# Aedes aegypti 5580325 – Serine/threonine-protein phosphatase

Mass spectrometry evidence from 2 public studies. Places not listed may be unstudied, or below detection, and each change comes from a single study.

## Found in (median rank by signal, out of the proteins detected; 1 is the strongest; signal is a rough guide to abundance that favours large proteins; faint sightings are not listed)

- embryo (Aedes aegypti with Wolbachia pipientis): #420 of 1000 (1 study)
- Aag-2 cells: #770 of 1400 (1 study)
- Aag-2 cells (Aedes aegypti with Chikungunya virus): #800 of 1300 (1 study)

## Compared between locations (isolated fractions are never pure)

- early embryo vs testis — Aedes aegypti — 6.3× higher (n=3)